## Hsd17b4 – Peroxisomal multifunctional enzyme type 2 in Rattus norvegicus [P97852]

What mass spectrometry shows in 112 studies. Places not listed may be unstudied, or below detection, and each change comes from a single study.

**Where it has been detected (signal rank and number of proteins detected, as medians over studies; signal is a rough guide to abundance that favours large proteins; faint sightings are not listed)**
  oligodendrocyte precursor cells; #130 of 3400 (1 study)
  Sertoli cells; #150 of 4400 (1 study)
  liver; #160 of 3300 (13 studies, middle half 110 to 190)
  spermatocytes; #180 of 4300 (1 study)
  kidney; #190 of 4000 (6 studies, 130 to 460)
  kidney tubules; #240 of 5900 (1 study)
  spermatids; #210 of 4200 (1 study)
  ovary; #180 of 2400 (1 study)
  primary hepatocytes; #200 of 2200 (1 study)
  liver microtissues; #130 of 880 (1 study)
  cultured neuronal cells; #390 of 6300 (1 study)
  glomerulus; #400 of 6200 (1 study)
  trigeminal ganglion; #400 of 4800 (1 study)
  left ventricle; #430 of 5400 (1 study)
  NR8383 macrophages; #250 of 1300 (1 study)
  primitive heart tube; #580 of 7100 (1 study)
  thymus; #430 of 3800 (1 study)
  heart primordium; #590 of 7200 (1 study)
  testis; #390 of 3000 (4 studies, 280 to 430)
  atrial cardiomyocytes; #500 of 4400 (1 study)
  left atrium; #580 of 5600 (1 study)
  prostate; #500 of 3900 (1 study)
  right ventricle; #460 of 3200 (2 studies, 450 to 470)
  R28 cells; #540 of 4200 (1 study)
  INS-1 cells; #610 of 5000 (1 study)
  right atrium; #650 of 5700 (1 study)
  NR8383 cells; #520 of 3700 (2 studies, 270 to 780)
  cerebellar white matter; #620 of 4900 (1 study)
  cerebellum molecular layer; #650 of 5100 (1 study)
  neurointermediate lobe of pituitary; #800 of 7400 (2 studies, 670 to 930)
  cardiomyocytes; #550 of 3500 (4 studies, 330 to 1200)
  lung; #680 of 5100 (3 studies, 670 to 1100)
  cardiomyocyte-neuron co-culture; #480 of 2500 (1 study)
  heart ventricle; #470 of 2100 (1 study)
  INS-1 832/13 cells; #600 of 3200 (1 study)
  lateral septum; #670 of 3800 (1 study)
  heart; #510 of 2100 (14 studies, middle half 430 to 660)
  C6 cells; #410 of 1300 (1 study)
  spinal cord; #860 of 5500 (4 studies, 680 to 1700)
  cortical neurons; #680 of 3300 (2 studies, 490 to 860)
  cochlea; #540 of 2000 (1 study)
  INS-1E cells; #970 of 6300 (2 studies, 960 to 980)
  astrocytes; #790 of 3700 (1 study)
  heart left ventricle; #760 of 3300 (4 studies, 240 to 970)
  ependymal cells; #450 of 1100 (1 study)
  bone marrow mesenchymal stromal cells; #1200 of 7300 (1 study)
  cardiac fibroblasts; #740 of 2800 (1 study)
  colon; #650 of 1800 (1 study)
  hippocampus; #1000 of 4400 (9 studies, middle half 1000 to 1200)
  medial amygdala; #1000 of 4500 (1 study)
  spleen; #840 of 2600 (1 study)
  skeletal muscle; #1100 of 3400 (1 study)
  biotube graft; #730 of 1600 (1 study)
  frontal cortex; #1400 of 5800 (2 studies, 800 to 2000)
  medial prefrontal cortex; #1200 of 4500 (1 study)
  cerebral cortex; #1200 of 3900 (1 study)
  submandibular gland; #1400 of 4700 (1 study)
  PC12 cells; #1300 of 3700 (2 studies, 1000 to 1600)
  brain; #1200 of 3000 (8 studies, middle half 770 to 1400)
  nucleus accumbens; #1800 of 5900 (2 studies, 1000 to 2500)
  RCS cells; #1400 of 3400 (1 study)
  neocortex; #1400 of 3300 (1 study)
  spinal dorsal horn; #1000 of 1700 (1 study)

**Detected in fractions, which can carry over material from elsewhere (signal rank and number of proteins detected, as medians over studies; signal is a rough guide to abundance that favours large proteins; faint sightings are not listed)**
  right ventricle, mitochondria; #160 of 2500 (1 study)
  INS-1E cells, membranes; #400 of 9300 (1 study)
  juxtamedullary renal cortex, depleted of abundant proteins; #160 of 1500 (1 study)
  kidney, mitochondria; #130 of 810 (1 study)
  outer renal cortex, depleted of abundant proteins; #180 of 1500 (1 study)
  hippocampus, synaptoneurosomes; #320 of 3800 (1 study)
  liver, microsomes; #430 of 5400 (1 study)
  frontal cortex, synaptosomes; #500 of 6700 (1 study)
  L6 myoblasts, membranes; #560 of 6200 (1 study)
  cardiomyocytes, membranes and myofilaments; #280 of 1500 (1 study)
  cultured neurons, membranes; #400 of 2300 (1 study)
  hippocampus, synaptosomes; #510 of 2100 (1 study)
  striatum, membranes; #670 of 2400 (1 study)
  INS-1E cells, nucleus; #2400 of 9300 (1 study)

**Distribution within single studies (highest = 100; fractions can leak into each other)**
  left ventricle 100, right ventricle 85, left atrium 49, right atrium 41
  liver 100, kidney 70, testis 24, lung 12, down to skeletal muscle 3
  kidney 100, testis 31, lung 17, skeletal muscle 9
  liver 100, kidney 83, testis 37, brain 17
  fractions of INS-1E cells: membranes 100, whole 39, nucleus 13, cytoplasm 1

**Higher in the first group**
  angiotumoroids of primary rat breast tumor cells co-cultured with adipose-derived microvascular fragments in low-attachment culture vs spheroids of primary rat breast tumor cells grown in low-attachment culture; angiotumoroid (tumor cells plus microvascular fragments) vs tumor cell spheroid: 1.6x (n=4)
  hippocampus of young (1.5-month-old) male rats; NHE6 knockout vs wild type: 1.3x (n=7)
  hippocampus of 8.5-month-old male rats; NHE6 knockout vs wild type: 1.3x (n=7)
  rat PC12 cells (total cell lysate); ATG5 knockout vs wild type: 6.3x (n=3)

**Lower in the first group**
  hearts of young Sprague-Dawley rats, males and females pooled; doxorubicin vs saline: 1.6x (n=6)
  neonatal rat ventricular myocytes in culture; Tbx18 transduction vs GFP transduction: 1.3x (n=5)
  secreted proteins in the culture medium of rat PC12 cells; VAMP7 knockout vs wild type: 9.2x (n=3)
  rat RCS chondrosarcoma cells; Torin1 vs untreated, wild type: 2.9x (n=4)
  rat RCS chondrosarcoma cells; Torin1 vs untreated, Fam134a knockout: 2.8x (n=4)
  rat RCS chondrosarcoma cells; Torin1 vs untreated, Fam134a/b/c triple knockout: 1.9x (n=4)
  rat RCS chondrosarcoma cells; Torin1 vs untreated, Tex264 knockout: 1.7x (n=4)

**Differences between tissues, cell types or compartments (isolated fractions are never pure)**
  Rattus norvegicus; brain vs liver: 5.3x lower (n=3)
  Rattus norvegicus INS-1E cells; cytoplasm vs total lysate: 45x lower (n=3)
  Rattus norvegicus INS-1E cells; membrane fraction vs total lysate: 2.1x higher (n=3)
  Rattus norvegicus INS-1E cells; nucleus vs total lysate: 3x lower (n=3)
  Rattus norvegicus; kidney vs lung: 6.4x higher (n=8, technical repeats)
  Rattus norvegicus; tubules vs glomeruli, after ex vivo perifusion: 2.4x higher (n=3)
  heart tissue of rats; left atrium vs left ventricle: 1.9x lower (n=3)
  Rattus norvegicus; liver vs brain: 14x higher (n=8, technical repeats)
  Rattus norvegicus; lung vs kidney: 6.3x lower (n=4)
  Rattus norvegicus; skeletal muscle vs liver, both fresh frozen: 25x lower (n=4)
  heart tissue of rats; right atrium vs right ventricle: 1.9x lower (n=3)
  Rattus norvegicus; skeletal muscle vs heart: 2.4x lower (n=8, technical repeats)
  Rattus norvegicus; leg muscle vs kidney: 9.8x lower (n=4)
  Rattus norvegicus; testis vs liver, both fresh frozen: 4.6x lower (n=4)
  Rattus norvegicus; testis vs kidney: 3.2x lower (n=4)
  Rattus norvegicus; testis vs liver: 2.7x lower (n=3)